Title: ORC5, Origin recognition complex subunit 5, Chlorocebus sabaeus

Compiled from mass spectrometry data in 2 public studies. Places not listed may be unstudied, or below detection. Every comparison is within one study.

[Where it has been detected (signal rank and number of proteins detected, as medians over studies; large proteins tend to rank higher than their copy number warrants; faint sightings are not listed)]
* COS-7 cells — no. 2400 of 7900 (1 study)
* Vero E6 cells (Chlorocebus sabaeus with Severe acute respiratory syndrome coronavirus 2) — no. 4200 of 6100 (1 study)
* Vero E6 cells — no. 4300 of 6100 (1 study)